Vibrio cholerae DUF3466 family protein (VC_1485) [Q9KRZ8]

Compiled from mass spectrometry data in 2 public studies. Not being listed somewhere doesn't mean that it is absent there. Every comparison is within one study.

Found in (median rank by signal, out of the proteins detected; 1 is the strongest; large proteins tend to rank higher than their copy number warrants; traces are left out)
cultured cells	no. 370 of 2200 (1 study)

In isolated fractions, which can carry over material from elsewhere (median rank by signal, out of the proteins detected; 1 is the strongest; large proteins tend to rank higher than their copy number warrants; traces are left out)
cultured cells, membranes	no. 120 of 1700 (1 study)

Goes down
isolated membrane fraction of Vibrio cholerae N16961 grown in LB broth; rssP::kan mutant vs wild type: 13x (n=2)
Vibrio cholerae cells; rpoN knockout vs wild type: 1.3x (n=4)